**API5 (Apoptosis inhibitor 5) in Bos taurus [E1BEI0]**

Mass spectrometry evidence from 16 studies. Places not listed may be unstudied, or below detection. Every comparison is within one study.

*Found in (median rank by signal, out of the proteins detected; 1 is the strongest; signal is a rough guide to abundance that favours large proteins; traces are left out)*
• granulosa cells: no. 360 of 4100 (1 study)
• peripheral blood lymphocytes: no. 310 of 1900 (1 study)
• submandibular gland: no. 660 of 3100 (1 study)
• MDBK cells (Bos taurus with Caprine alphaherpesvirus 1): no. 780 of 3100 (1 study)
• MDBK cells: no. 820 of 3100 (1 study)
• blastocyst: no. 700 of 2200 (2 studies, 480 to 920)
• testis: no. 1100 of 4400 (1 study)
• anterior pituitary: no. 1300 of 3800 (1 study)
• 8-12 cell embryo: no. 860 of 1600 (1 study)
• rumen epithelium: no. 1200 of 3000 (1 study)
• cumulus cells: no. 1100 of 2100 (1 study)
• embryo: no. 1000 of 1700 (1 study)
• myoblasts: no. 1700 of 4800 (1 study)
• endometrial epithelial cells: no. 1100 of 1700 (1 study)
• kidney: no. 2200 of 5200 (1 study)
• arcuate nucleus: no. 2200 of 4300 (1 study)

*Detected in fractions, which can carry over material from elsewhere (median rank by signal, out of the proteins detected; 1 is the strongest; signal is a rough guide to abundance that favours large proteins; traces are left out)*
• endometrium, decellularized extracellular matrix: no. 390 of 1900 (1 study)
• oviduct, decellularized extracellular matrix: no. 730 of 2500 (1 study)

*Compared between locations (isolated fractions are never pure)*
• Bos taurus decellularized extracellular matrix; endometrium vs oviduct: 2x higher (n=10)